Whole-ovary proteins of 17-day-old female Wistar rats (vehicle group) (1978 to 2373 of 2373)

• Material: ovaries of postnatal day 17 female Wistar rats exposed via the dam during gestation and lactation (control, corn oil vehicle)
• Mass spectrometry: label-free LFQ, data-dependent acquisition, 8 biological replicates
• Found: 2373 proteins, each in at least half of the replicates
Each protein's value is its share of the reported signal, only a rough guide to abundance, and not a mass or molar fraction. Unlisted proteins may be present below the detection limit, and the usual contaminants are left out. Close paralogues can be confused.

Actbl2 (Actin, beta-like 2): 16 ppm; Dnajc10 (DnaJ homolog subfamily C member 10): 16 ppm; Prune1 (Exopolyphosphatase PRUNE1): 16 ppm; Mrpl47: 16 ppm; Paip1 (Poly(A) binding protein interacting protein 1): 16 ppm; Uqcr11 (Cytochrome b-c1 complex subunit 10): 16 ppm, seen in 5 of 8; Dcakd (Dephospho-CoA kinase domain-containing protein): 15 ppm, seen in 7 of 8; Edc4 (Enhancer of mRNA-decapping protein 4): 15 ppm, seen in 7 of 8; Stim1 (Stromal interaction molecule 1): 15 ppm, seen in 7 of 8; Ociad2 (OCIA domain containing 2): 15 ppm, seen in 5 of 8; Egfr (Receptor protein-tyrosine kinase): 15 ppm; Cdk2 (Cyclin-dependent kinase 2): 15 ppm; Srp19 (Signal recognition particle 19 kDa protein): 15 ppm, seen in 7 of 8; Acap2 (Arf-GAP with coiled-coil, ANK repeat and PH domain-containing protein 2): 15 ppm, seen in 6 of 8; Plec (Plectin): 15 ppm, seen in 6 of 8; Map1s (Microtubule-associated protein 1S): 15 ppm; Agfg1 (Arf-GAP domain and FG repeat-containing protein 1): 15 ppm; Dnajb1 (DnaJ heat shock protein family (Hsp40) member B1): 15 ppm; Ankmy2 (Ankyrin repeat and MYND domain containing 2): 15 ppm; Vwf (von Willebrand factor): 15 ppm, seen in 7 of 8.
Psmd9 (26S proteasome non-ATPase regulatory subunit 9): 15 ppm; Mre11 (Double-strand break repair protein MRE11): 15 ppm; Rnase4 (Ribonuclease 4): 15 ppm; L3hypdh: 15 ppm; Pitpnb (Phosphatidylinositol transfer protein beta isoform): 15 ppm; Acss3 (Acyl-CoA synthetase short-chain family member 3, mitochondrial): 15 ppm, seen in 7 of 8; Gid8: 15 ppm, seen in 7 of 8; Dcp1a (5'-(N(7)-methylguanosine 5'-triphospho)-[mRNA] hydrolase): 15 ppm; Ndufa2 (NADH dehydrogenase [ubiquinone] 1 alpha subcomplex subunit 2): 15 ppm; Dync1li2 (Cytoplasmic dynein 1 light intermediate chain 2): 15 ppm; Gbp6 (Guanylate binding protein family member 6): 15 ppm; Nol11: 15 ppm; Sdhc (Succinate dehydrogenase cytochrome b560 subunit, mitochondrial): 15 ppm, seen in 6 of 8; Dctn3 (Dynactin 3-like 1): 15 ppm; Vps35l (VPS35 endosomal protein-sorting factor-like): 15 ppm, seen in 7 of 8; Map7d3 (MAP7 domain containing 3): 15 ppm, seen in 4 of 8; Csad (Cysteine sulfinic acid decarboxylase): 14 ppm, seen in 6 of 8; Map2k3 (mitogen-activated protein kinase kinase): 14 ppm, seen in 7 of 8; Arap1 (Arf-GAP with Rho-GAP domain, ANK repeat and PH domain-containing protein 1): 14 ppm; Tprkb (EKC/KEOPS complex subunit Tprkb): 14 ppm.
Scrn2 (Secernin-2): 14 ppm, seen in 6 of 8; Ptpn23 (Tyrosine-protein phosphatase non-receptor type 23): 14 ppm, seen in 6 of 8; Cspg4 (Chondroitin sulfate proteoglycan 4): 14 ppm, seen in 6 of 8; Cpsf2 (Cleavage and polyadenylation specificity factor subunit 2): 14 ppm, seen in 7 of 8; Etv6 (Transcription factor ETV6): 14 ppm, seen in 6 of 8; Mrps9: 14 ppm; Rap1a (Ras-related protein Rap-1A): 14 ppm; Atp6v1f (V-type proton ATPase subunit F): 14 ppm, seen in 7 of 8; Fkbp8 (Peptidyl-prolyl cis-trans isomerase FKBP8): 14 ppm; Epb41l3 (Erythrocyte membrane protein band 4.1-like 3): 14 ppm; Lamtor3 (Ragulator complex protein LAMTOR3): 14 ppm, seen in 5 of 8; AABR07034438.1 (UBX domain-containing protein 7): 14 ppm, seen in 5 of 8; Efemp1 (EGF-containing fibulin-like extracellular matrix protein 1): 14 ppm, seen in 7 of 8; Ccdc22 (Coiled-coil domain-containing protein 22): 14 ppm, seen in 7 of 8; Wdr11 (WD repeat domain 11): 14 ppm, seen in 7 of 8; Pdcd10 (Programmed cell death protein 10): 14 ppm; Ints9 (Integrator complex subunit 9): 14 ppm; Tcaf2c (TRPM8 channel associated factor 2C): 14 ppm, seen in 7 of 8; C5 (Complement C5): 14 ppm, seen in 7 of 8; Sorbs2 (Sorbin and SH3 domain-containing protein 2): 14 ppm, seen in 5 of 8.
Stk3 (Serine/threonine-protein kinase 3): 14 ppm; B4galt1 (Beta-1,4-galactosyltransferase): 14 ppm; Hp (Haptoglobin): 14 ppm, seen in 7 of 8; Ndufb3l1 (NADH dehydrogenase [ubiquinone] 1 beta subcomplex subunit 3): 13 ppm; Nptn (Neuroplastin): 13 ppm; Plekho2 (Pleckstrin homology domain containing O2): 13 ppm; Mcee (Methylmalonyl CoA epimerase): 13 ppm, seen in 7 of 8; Acbd3: 13 ppm, seen in 5 of 8; Brox (BRO1 domain-containing protein BROX): 13 ppm, seen in 5 of 8; Spcs3 (Signal peptidase complex subunit 3): 13 ppm; Tnpo3 (Transportin 3): 13 ppm, seen in 6 of 8; Apip (Methylthioribulose-1-phosphate dehydratase): 13 ppm, seen in 6 of 8; Pmpcb (Mitochondrial-processing peptidase subunit beta): 13 ppm, seen in 7 of 8; Cmss1 (Protein CMSS1): 13 ppm; Ist1 (IST1 homolog): 13 ppm, seen in 6 of 8; Rbm10 (RNA-binding protein 10): 13 ppm; Ltbp4 (Latent-transforming growth factor beta-binding protein 4): 13 ppm; Chmp7 (Charged multivesicular body protein 7): 13 ppm; Uchl5 (Ubiquitin carboxyl-terminal hydrolase): 13 ppm; Col5a2 (Collagen type V alpha 2 chain): 13 ppm.
Dut (Deoxyuridine 5'-triphosphate nucleotidohydrolase): 13 ppm, seen in 6 of 8; Ptk7: 13 ppm; Pik3r1 (Phosphatidylinositol 3-kinase regulatory subunit alpha): 13 ppm; Cdc42bpb (Serine/threonine-protein kinase MRCK beta): 13 ppm, seen in 7 of 8; Pdhx (Ac1164): 13 ppm; Nup50 (Nuclear pore complex protein Nup50): 13 ppm; Atl2 (Atlastin GTPase 2): 13 ppm, seen in 7 of 8; Lzic (Protein LZIC): 13 ppm, seen in 7 of 8; Txnl4a (Thioredoxin-like protein): 13 ppm, seen in 7 of 8; Zcchc8 (Zinc finger CCHC domain-containing protein 8): 13 ppm, seen in 6 of 8; Mrps22 (Mitochondrial ribosomal protein S22): 12 ppm, seen in 7 of 8; Msh6 (DNA mismatch repair protein): 12 ppm; Chmp4b (Charged multivesicular body protein 4B): 12 ppm; Clasp2 (CLIP-associating protein 2): 12 ppm; Ppp6r1: 12 ppm, seen in 6 of 8; Ube2z (Ubiquitin-conjugating enzyme E2 Z): 12 ppm, seen in 7 of 8; Pbdc1 (Polysaccharide biosynthesis domain containing 1): 12 ppm, seen in 6 of 8; Nif3l1 (NIF3-like protein 1): 12 ppm, seen in 6 of 8; Tcaf1 (TRPM8 channel-associated factor 1): 12 ppm, seen in 6 of 8; Gfm1 (Elongation factor G, mitochondrial): 12 ppm, seen in 7 of 8.
Tbl2: 12 ppm, seen in 7 of 8; Ighg3 (Ig gamma-2C chain C region): 12 ppm; Rab3gap2 (Rab3 GTPase-activating protein non-catalytic subunit): 12 ppm, seen in 7 of 8; Bag5 (BAG family molecular chaperone regulator 5): 12 ppm, seen in 7 of 8; Prkcd (Protein kinase C delta type): 12 ppm, seen in 7 of 8; Entpd2 (Ectonucleoside triphosphate diphosphohydrolase 2): 12 ppm, seen in 7 of 8; Cnpy3 (Protein canopy homolog 3): 12 ppm, seen in 7 of 8; Smchd1 (Structural maintenance of chromosomes flexible hinge domain containing 1): 12 ppm, seen in 7 of 8; Gata4 (Transcription factor GATA-4): 12 ppm; Rdx (Radixin): 12 ppm, seen in 5 of 8; Sbds (Ribosome maturation protein SBDS): 12 ppm, seen in 7 of 8; Fads2 (Acyl-CoA 6-desaturase): 12 ppm, seen in 7 of 8; Srd5a1 (3-oxo-5-alpha-steroid 4-dehydrogenase 1): 12 ppm, seen in 5 of 8; Aasdhppt (L-aminoadipate-semialdehyde dehydrogenase-phosphopantetheinyl transferase): 12 ppm, seen in 7 of 8; Sfxn1 (Sideroflexin-1): 12 ppm; Ptcd3 (Small ribosomal subunit protein mS39): 12 ppm, seen in 5 of 8; Prkaa1 (5'-AMP-activated protein kinase catalytic subunit alpha-1): 12 ppm; Dag1 (Dystroglycan 1): 12 ppm; Apaf1 (Apoptotic protease-activating factor 1): 12 ppm; Agl (Glycogen debranching enzyme): 12 ppm, seen in 7 of 8.
Lipe (Hormone-sensitive lipase): 12 ppm; Skic2 (Superkiller complex protein 2): 12 ppm; Gtpbp1 (GTP-binding protein 1): 12 ppm; Cul7 (Cullin-7): 12 ppm, seen in 6 of 8; Gatad2a (GATA zinc finger domain containing 2A): 12 ppm; Ybx3 (Y box binding protein 3): 11 ppm; Cpped1 (Serine/threonine-protein phosphatase CPPED1): 11 ppm; Sqor (Sulfide:quinone oxidoreductase, mitochondrial): 11 ppm; Efhd2 (EF-hand domain-containing protein D2): 11 ppm, seen in 7 of 8; Tjp1 (Tight junction protein 1): 11 ppm; Mfap2 (Microfibril associated protein 2): 11 ppm; Mrps6 (Small ribosomal subunit protein bS6m): 11 ppm, seen in 6 of 8; Ap3m1 (AP-3 complex subunit mu-1): 11 ppm; Rfk: 11 ppm, seen in 5 of 8; Kif2a (Kinesin-like protein KIF2A): 11 ppm; Ces1f/Ces1e/Ces1c (Liver carboxylesterase 1F): 11 ppm, seen in 7 of 8; Tor1aip1 (Torsin-1A-interacting protein 1): 11 ppm; Mrps34 (SplA/ryanodine receptor domain and SOCS box containing 3): 11 ppm; Dlgap4 (Disks large-associated protein 4): 11 ppm; C10h17orf75 (Similar to human chromosome 17 open reading frame 75): 11 ppm, seen in 6 of 8.
Cast (Calpastatin): 11 ppm; Lmo4 (LIM domain transcription factor LMO4): 11 ppm, seen in 6 of 8; Ndufs6 (NADH dehydrogenase [ubiquinone] iron-sulfur protein 6, mitochondrial): 11 ppm; Syap1 (Synapse-associated protein 1): 11 ppm; Nup35 (Nucleoporin NUP35): 11 ppm; Ube4b (Ubiquitin conjugation factor E4): 11 ppm; Afdn (Afadin): 11 ppm; Hspa14 (Heat shock 70 kDa protein 14): 11 ppm, seen in 6 of 8; Commd9 (COMM domain containing 9): 11 ppm, seen in 6 of 8; F12 (Coagulation factor XII): 11 ppm, seen in 6 of 8; Ppox (Amine oxidase): 11 ppm, seen in 6 of 8; Trim33 (E3 ubiquitin-protein ligase TRIM33): 11 ppm; Nhlrc3 (NHL repeat containing 3): 11 ppm, seen in 6 of 8; Sun2 (Sad1 and UNC84 domain containing 2): 11 ppm, seen in 5 of 8; Tns1 (Tensin 1): 11 ppm; Clpx (ATP-dependent clpX-like chaperone, mitochondrial): 11 ppm, seen in 7 of 8; Nucb2 (Nucleobindin-2): 11 ppm, seen in 7 of 8; Plxnb2 (Plexin B2): 11 ppm; Fam50a (Family with sequence similarity 50, member A): 10 ppm; Ankrd13a (Ankyrin repeat domain 13a): 10 ppm.
Plin1 (Perilipin-1): 10 ppm, seen in 4 of 8; Rcor1 (REST corepressor 1): 10 ppm; Ak4 (Adenylate kinase 4, mitochondrial): 10 ppm; Xrcc6 (X-ray repair cross-complementing protein 6): 10 ppm, seen in 7 of 8; Babam2 (BRISC and BRCA1-A complex member 2): 10 ppm, seen in 7 of 8; Dhx30 (ATP-dependent RNA helicase DHX30): 10 ppm, seen in 7 of 8; Ube2v2 (Ubiquitin-conjugating enzyme E2 variant 2): 10 ppm, seen in 6 of 8; Poldip3 (Polymerase delta-interacting protein 3): 10 ppm; Serpina4 (Serpin family A member 4): 10 ppm, seen in 7 of 8; Ppih (Peptidyl-prolyl cis-trans isomerase): 10 ppm; Xab2 (Pre-mRNA-splicing factor SYF1): 10 ppm; Pdlim3 (PDZ and LIM domain protein 3): 10 ppm, seen in 6 of 8; Grwd1 (Glutamate-rich WD repeat-containing protein 1): 10 ppm; Q642A4 (UPF0598 protein C8orf82 homolog): 10 ppm; Pald1 (Paladin): 10 ppm, seen in 5 of 8; Qng1 (Queuosine 5'-phosphate N-glycosylase/hydrolase): 10 ppm, seen in 7 of 8; Epm2aip1 (EPM2A interacting protein 1): 10 ppm, seen in 6 of 8; Phf5a (PHD finger-like domain-containing protein 5A): 9.9 ppm; Ivns1abp (Influenza virus NS1A binding protein): 9.9 ppm, seen in 5 of 8; Deptor (DEP domain containing MTOR-interacting protein): 9.9 ppm, seen in 7 of 8.
Pank4 (4'-phosphopantetheine phosphatase): 9.9 ppm; Rab1A (Ras-related protein Rab-1A): 9.9 ppm, seen in 5 of 8; Eif2b4 (Translation initiation factor eIF2B subunit delta): 9.8 ppm; Cpa3 (Mast cell carboxypeptidase A): 9.8 ppm, seen in 5 of 8; Vps26b (VPS26 retromer complex component B): 9.7 ppm; Gabpa (GA binding protein transcription factor subunit alpha): 9.7 ppm; Gnai3/Gnai1 (Guanine nucleotide-binding protein G(i) subunit alpha-3): 9.7 ppm, seen in 7 of 8; Smpd1 (Sphingomyelin phosphodiesterase): 9.6 ppm, seen in 7 of 8; Epb41l5 (Band 4.1-like protein 5): 9.6 ppm, seen in 7 of 8; Grb2 (Growth factor receptor-bound protein 2): 9.6 ppm; Hectd1 (E3 ubiquitin-protein ligase): 9.6 ppm; Myh10 (Myosin-10): 9.6 ppm, seen in 7 of 8; Nfkb1 (Nuclear factor NF-kappa-B p105 subunit): 9.6 ppm; Prim2 (DNA primase large subunit): 9.5 ppm, seen in 7 of 8; Rhot2 (Mitochondrial Rho GTPase 2): 9.5 ppm, seen in 7 of 8; Mpc2 (Mitochondrial pyruvate carrier 2): 9.5 ppm; Parp14 (Poly [ADP-ribose] polymerase): 9.4 ppm, seen in 6 of 8; Sgpl1 (Sphingosine-1-phosphate lyase 1): 9.4 ppm; Pacsin2 (Protein kinase C and casein kinase substrate in neurons 2 protein): 9.3 ppm; Rbpj (Recombination signal binding protein for immunoglobulin kappa J region): 9.3 ppm, seen in 6 of 8.
Igkvl6 (Ig-like domain-containing protein): 9.3 ppm; As3mt (Arsenite methyltransferase): 9.3 ppm; Riox2 (Ribosomal oxygenase 2): 9.3 ppm, seen in 6 of 8; Cald1 (Non-muscle caldesmon): 9.2 ppm, seen in 7 of 8; Zc3hav1 (Zinc finger CCCH-type antiviral protein 1): 9.2 ppm, seen in 7 of 8; Abcf3 (ATP-binding cassette sub-family F member 3): 9.2 ppm, seen in 6 of 8; Gsta6 (Glutathione S-transferase A6): 9 ppm, seen in 6 of 8; Fto (Alpha-ketoglutarate-dependent dioxygenase FTO): 9 ppm, seen in 7 of 8; Rab11a/Rab11b (Ras-related protein Rab-11A): 9 ppm, seen in 6 of 8; Tomm34 (Mitochondrial import receptor subunit TOM34): 9 ppm, seen in 6 of 8; Tnpo2 (Transportin 2): 9 ppm, seen in 5 of 8; Glg1 (Golgi apparatus protein 1): 9 ppm, seen in 6 of 8; Smarce1 (SWI/SNF-related matrix-associated actin-dependent regulator of chromatin subfamily E member 1): 8.9 ppm; Ten1: 8.9 ppm, seen in 7 of 8; Cbl (E3 ubiquitin-protein ligase CBL): 8.9 ppm, seen in 6 of 8; Larp4: 8.9 ppm, seen in 5 of 8; Dock7 (Dedicator of cytokinesis 7): 8.8 ppm, seen in 5 of 8; Sumo1 (Small ubiquitin-related modifier 1): 8.8 ppm; Nup58 (Nucleoporin p58/p45): 8.8 ppm, seen in 7 of 8; Ndufb7 (NADH dehydrogenase [ubiquinone] 1 beta subcomplex subunit 7): 8.8 ppm.
Rbbp5 (Retinoblastoma-binding protein 5): 8.7 ppm, seen in 6 of 8; Cst3 (Cystatin-C): 8.7 ppm; Rbm45 (RNA-binding protein 45): 8.7 ppm, seen in 7 of 8; Selenof (Selenoprotein F): 8.7 ppm, seen in 4 of 8; Cobll1 (Cordon-bleu WH2 repeat protein-like 1): 8.7 ppm, seen in 7 of 8; Plxna4 (Plexin-A4): 8.6 ppm, seen in 6 of 8; Slc25a21 (Mitochondrial 2-oxodicarboxylate carrier): 8.6 ppm, seen in 4 of 8; Eif3a (Eukaryotic translation initiation factor 3 subunit A): 8.6 ppm, seen in 7 of 8; Cbr4 (3-oxoacyl-[acyl-carrier-protein] reductase): 8.6 ppm; Prpf3 (U4/U6 small nuclear ribonucleoprotein Prp3): 8.6 ppm; Tpd52: 8.5 ppm, seen in 6 of 8; Fnta (Protein farnesyltransferase/geranylgeranyltransferase type-1 subunit alpha): 8.5 ppm; Snx9: 8.4 ppm, seen in 5 of 8; Osbpl9 (Oxysterol-binding protein): 8.4 ppm, seen in 6 of 8; Dnajc13 (DnaJ heat shock protein family (Hsp40) member C13): 8.4 ppm, seen in 7 of 8; Inppl1 (Phosphatidylinositol 3,4,5-trisphosphate 5-phosphatase 2): 8.4 ppm, seen in 6 of 8; Serping1 (Plasma protease C1 inhibitor): 8.3 ppm, seen in 7 of 8; Cpsf1: 8.3 ppm, seen in 6 of 8; Pbx1 (Pre-B-cell leukemia transcription factor 1): 8.3 ppm, seen in 7 of 8; Ubl4a (Ubiquitin-like protein 4A): 8.2 ppm.
Ranbp10 (RAN binding protein 10): 8.1 ppm, seen in 5 of 8; Ncl (Nucleolin): 8.1 ppm, seen in 5 of 8; Tdp1 (Tyrosyl-DNA phosphodiesterase 1): 8.1 ppm, seen in 7 of 8; Sphkap (A-kinase anchor protein SPHKAP): 8.1 ppm, seen in 7 of 8; LOC100912012: 8 ppm, seen in 6 of 8; Yap1 (Transcriptional coactivator YAP1): 8 ppm; Plrg1 (Pleiotropic regulator 1): 8 ppm; Tsr1 (Pre-rRNA-processing protein TSR1 homolog): 8 ppm, seen in 6 of 8; Parp3: 7.9 ppm, seen in 6 of 8; Nup85 (Nuclear pore complex protein Nup85): 7.9 ppm, seen in 5 of 8; Akap2 (A-kinase anchor protein 2): 7.9 ppm, seen in 6 of 8; Gclc (Glutamate--cysteine ligase catalytic subunit): 7.9 ppm; Faf1 (FAS-associated factor 1): 7.9 ppm, seen in 6 of 8; Glul (Glutamine synthetase): 7.9 ppm; Ubr4 (E3 ubiquitin-protein ligase UBR4): 7.9 ppm, seen in 6 of 8; Actr10 (Actin-related protein 10): 7.8 ppm, seen in 6 of 8; Stam (Signal transducing adaptor molecule): 7.8 ppm, seen in 6 of 8; Fkbp11 (Peptidyl-prolyl cis-trans isomerase): 7.8 ppm, seen in 5 of 8; Elac2 (Zinc phosphodiesterase ELAC protein 2): 7.7 ppm, seen in 5 of 8; Hspa2 (Heat shock-related 70 kDa protein 2): 7.7 ppm, seen in 6 of 8.
Ptpn1 (Tyrosine-protein phosphatase non-receptor type 1): 7.7 ppm, seen in 7 of 8; Gfpt1/Gfpt2 (Glutamine--fructose-6-phosphate aminotransferase [isomerizing] 1): 7.7 ppm, seen in 7 of 8; Slirp (SRA stem-loop-interacting RNA-binding protein, mitochondrial): 7.6 ppm; Rnf213 (Ring finger protein 213): 7.6 ppm; Exosc10 (Exosome complex component 10): 7.6 ppm; Vac14 (Protein VAC14 homolog): 7.6 ppm, seen in 5 of 8; Cdk6 (cyclin-dependent kinase): 7.6 ppm; Mprip (Myosin phosphatase Rho-interacting protein): 7.6 ppm; Crabp2 (Cellular retinoic acid-binding protein 2): 7.6 ppm; Nup107 (Nuclear pore complex protein Nup107): 7.5 ppm, seen in 5 of 8; Stag2 (Cohesin subunit SA): 7.5 ppm, seen in 6 of 8; Ncapd2 (Condensin complex subunit 1): 7.4 ppm, seen in 7 of 8; Afg3l2 (AFG3 like matrix AAA peptidase subunit 2): 7.4 ppm, seen in 5 of 8; Lima1 (LIM domain and actin-binding protein 1): 7.4 ppm; Nup43 (Nucleoporin 43): 7.4 ppm, seen in 6 of 8; Triobp: 7.4 ppm; Ranbp3 (Ran-binding protein 3): 7.4 ppm; Col4a5 (Collagen type IV alpha 5 chain): 7.3 ppm, seen in 6 of 8; Casp3 (Caspase-3): 7.3 ppm, seen in 7 of 8; Esr2 (Estrogen receptor beta): 7.3 ppm, seen in 7 of 8.
Etl4: 7.3 ppm; Snx5 (Sorting nexin-5): 7.2 ppm, seen in 7 of 8; Pdlim2 (PDZ and LIM domain protein 2): 7.2 ppm, seen in 6 of 8; Bcs1l: 7.1 ppm, seen in 6 of 8; Abcf2 (ATP-binding cassette sub-family F member 2): 7.1 ppm; Dnajc7 (DnaJ homolog subfamily C member 7): 7.1 ppm; Pop1 (POP1 homolog, ribonuclease P/MRP subunit): 7 ppm, seen in 6 of 8; Nudt11 (Diphosphoinositol polyphosphate phosphohydrolase 3-alpha): 7 ppm; LOC691828: 7 ppm, seen in 5 of 8; Psmb10 (Proteasome subunit beta type-10): 7 ppm; M0RCH8: 7 ppm, seen in 5 of 8; Pcbd2 (Thioredoxin domain containing 15): 6.9 ppm; Gnas (Guanine nucleotide-binding protein G(s) subunit alpha isoforms short): 6.8 ppm; Tex12: 6.8 ppm, seen in 7 of 8; Tamm41 (Phosphatidate cytidylyltransferase, mitochondrial): 6.7 ppm, seen in 4 of 8; Mrps16 (Small ribosomal subunit protein bS16m): 6.7 ppm, seen in 5 of 8; Rab5a (Ras-related protein Rab-5A): 6.7 ppm, seen in 6 of 8; Ogdhl (2-oxoglutarate dehydrogenase-like, mitochondrial): 6.7 ppm, seen in 6 of 8; Hsd17b8 ((3R)-3-hydroxyacyl-CoA dehydrogenase): 6.7 ppm, seen in 7 of 8; Pno1 (RNA-binding protein PNO1): 6.7 ppm, seen in 4 of 8.
E9PT39: 6.6 ppm, seen in 6 of 8; Ash2l (ASH2 like histone lysine methyltransferase complex subunit): 6.5 ppm, seen in 5 of 8; Hba-a3 (Hemoglobin alpha, adult chain 3): 6.5 ppm, seen in 7 of 8; Fam162a (Protein FAM162A): 6.5 ppm; Paxbp1 (PAX3 and PAX7 binding protein 1): 6.5 ppm, seen in 5 of 8; Zdbf2 (Zinc finger, DBF-type containing 2): 6.5 ppm; Ykt6 (Synaptobrevin homolog YKT6): 6.4 ppm, seen in 4 of 8; Numa1 (Nuclear mitotic apparatus protein 1): 6.4 ppm; Sin3a (Paired amphipathic helix protein Sin3a): 6.3 ppm, seen in 6 of 8; Gpd1l (Glycerol-3-phosphate dehydrogenase): 6.3 ppm, seen in 7 of 8; Fmr1 (Fragile X messenger ribonucleoprotein 1): 6.2 ppm, seen in 6 of 8; Baz1b: 6.2 ppm, seen in 7 of 8; Vwa5al1 (von Willebrand factor A domain-containing protein 5A): 6.2 ppm; Acss1 (Acetyl-coenzyme A synthetase): 6.2 ppm, seen in 6 of 8; Ggps1 (Geranylgeranyl pyrophosphate synthase): 6.2 ppm; Ppp1r10 (Serine/threonine-protein phosphatase 1 regulatory subunit 10): 6.2 ppm, seen in 7 of 8; Lin7c (Protein lin-7 homolog C): 6.2 ppm, seen in 7 of 8; Arih1 (E3 ubiquitin-protein ligase ARIH1): 6.1 ppm; Hint2 (Histidine triad nucleotide binding protein 2): 6.1 ppm, seen in 6 of 8; Hrg (Histidine-rich glycoprotein): 6 ppm, seen in 6 of 8.
Ikbip (Inhibitor of nuclear factor kappa-B kinase-interacting protein): 6 ppm; Pmm2 (Phosphomannomutase): 6 ppm, seen in 5 of 8; Edc3 (Enhancer of mRNA-decapping protein 3): 6 ppm, seen in 5 of 8; Tep1 (Telomerase protein component 1): 6 ppm, seen in 6 of 8; Synpo (Synaptopodin): 5.9 ppm; Man2c1 (Alpha-mannosidase 2C1): 5.9 ppm, seen in 5 of 8; Hexb (Beta-hexosaminidase subunit beta): 5.8 ppm; Ppp2r1b (Serine/threonine-protein phosphatase 2A 65 kDa regulatory subunit A beta isoform): 5.8 ppm, seen in 5 of 8; Ap1s1: 5.8 ppm, seen in 7 of 8; Vapb (Vesicle-associated membrane protein-associated protein B): 5.8 ppm; Sdcbp (Syntenin-1): 5.7 ppm, seen in 7 of 8; Heph (Hephaestin): 5.7 ppm, seen in 5 of 8; Rilpl1 (RILP-like protein 1): 5.7 ppm, seen in 6 of 8; Atp2a2 (Sarcoplasmic/endoplasmic reticulum calcium ATPase 2): 5.5 ppm, seen in 6 of 8; Mrps30 (Mitochondrial ribosomal protein S30): 5.5 ppm, seen in 5 of 8; Nub1 (Negative regulator of ubiquitin-like proteins 1): 5.5 ppm; Rbm17 (Splicing factor 45): 5.4 ppm; Fech (Ferrochelatase): 5.4 ppm, seen in 4 of 8; Arfgap3 (ADP-ribosylation factor GTPase-activating protein 3): 5.4 ppm, seen in 7 of 8; Surf4: 5.3 ppm, seen in 5 of 8.
Pdlim4 (PDZ and LIM domain protein 4): 5.2 ppm; Acaca (Acetyl-CoA carboxylase 1): 5.1 ppm, seen in 6 of 8; Auh (Methylglutaconyl-CoA hydratase, mitochondrial): 5.1 ppm, seen in 7 of 8; Yy2 (Transcription factor YY2): 5.1 ppm, seen in 4 of 8; Uhrf2 (E3 ubiquitin-protein ligase UHRF): 5.1 ppm, seen in 6 of 8; Syne2: 5 ppm, seen in 5 of 8; Prpf39 (Pre-mRNA-processing factor 39): 4.8 ppm, seen in 7 of 8; Eif5b (Eukaryotic translation initiation factor 5B): 4.6 ppm, seen in 7 of 8; Aox1 (Aldehyde oxidase 1): 4.6 ppm, seen in 5 of 8; C7: 4.5 ppm; Abhd3 (Phospholipase ABHD3): 4.5 ppm, seen in 4 of 8; Mycbp: 4.5 ppm; Atp1a2 (Sodium/potassium-transporting ATPase subunit alpha-2): 4.4 ppm, seen in 4 of 8; Lamtor2: 4.4 ppm, seen in 6 of 8; Armc8 (Armadillo repeat-containing protein 8): 4.4 ppm, seen in 6 of 8; Diaph1 (Protein diaphanous homolog 1): 4.4 ppm, seen in 6 of 8; Smad4 (Mothers against decapentaplegic homolog 4): 4.2 ppm, seen in 6 of 8; B3galt6 (Hexosyltransferase): 4.2 ppm, seen in 7 of 8; Zfp326 (DBIRD complex subunit ZNF326): 4.1 ppm, seen in 6 of 8; Cstf1 (Cleavage stimulation factor subunit 1): 4 ppm, seen in 5 of 8.
Tubgcp2: 3.9 ppm, seen in 7 of 8; Insr (Insulin receptor): 3.9 ppm, seen in 5 of 8; Gna14 (Guanine nucleotide-binding protein subunit alpha): 3.9 ppm, seen in 4 of 8; Mapk8/Mapk9 (Mitogen-activated protein kinase 8): 3.9 ppm, seen in 5 of 8; Sec16a (Protein transport protein sec16): 3.8 ppm, seen in 7 of 8; Tppp3 (Tubulin polymerization-promoting protein family member 3): 3.7 ppm, seen in 4 of 8; Gtf3c5 (General transcription factor 3C polypeptide 5): 3.7 ppm, seen in 6 of 8; Sphk2: 3.6 ppm, seen in 5 of 8; Nfs1 (Cysteine desulfurase): 3.3 ppm; Tcn2 (Transcobalamin-2): 3.3 ppm, seen in 5 of 8; Myl6b: 3.3 ppm, seen in 7 of 8; Cwc15 (Spliceosome-associated protein CWC15 homolog): 3.2 ppm, seen in 4 of 8; Abr: 3.1 ppm, seen in 5 of 8; Pold2 (DNA polymerase delta subunit 2): 3 ppm, seen in 5 of 8; Gabarapl1/Gabarap (Gamma-aminobutyric acid receptor-associated protein-like 1): 2.9 ppm, seen in 4 of 8; Mdn1: 2.9 ppm, seen in 4 of 8; Rexo2 (Oligoribonuclease, mitochondrial): 2.8 ppm, seen in 6 of 8; Nup54 (Nuclear pore complex protein Nup54): 2.8 ppm, seen in 6 of 8; Ndufa7 (NADH dehydrogenase [ubiquinone] 1 alpha subcomplex subunit 7): 2.7 ppm, seen in 7 of 8; Dtymk (dTMP kinase): 2.6 ppm, seen in 7 of 8.
Ptp4a2 (Protein tyrosine phosphatase type IVA 2): 2.6 ppm; Cggbp1 (CGG triplet repeat binding protein 1): 2.5 ppm; Arid1a (AT-rich interaction domain 1A): 2.5 ppm, seen in 6 of 8; Olfml3 (Olfactomedin-like protein 3): 2.5 ppm, seen in 6 of 8; Naprt (Nicotinate phosphoribosyltransferase): 2.4 ppm, seen in 4 of 8; Ddx4 (Probable ATP-dependent RNA helicase DDX4): 2.3 ppm, seen in 4 of 8; Lmod1: 2.3 ppm, seen in 4 of 8; Notch2 (Neurogenic locus notch homolog protein 2): 2.3 ppm, seen in 4 of 8; Arih2 (E3 ubiquitin-protein ligase ARIH2): 2.1 ppm, seen in 5 of 8; Rap1gds1 (Rap1 GTPase-GDP dissociation stimulator 1): 2.1 ppm, seen in 6 of 8; Vps53: 1.9 ppm, seen in 4 of 8; Psd (PH and SEC7 domain-containing protein 1): 1.8 ppm, seen in 4 of 8; Wbp2 (WW domain-binding protein 2): 1.6 ppm, seen in 5 of 8; Mecp2 (Methyl-CpG-binding protein 2): 1.5 ppm, seen in 5 of 8; Carmil1 (Capping protein regulator and myosin 1 linker 1): 0.36 ppm, seen in 5 of 8; Tcerg1 (Transcription elongation regulator 1): 0.22 ppm, seen in 4 of 8.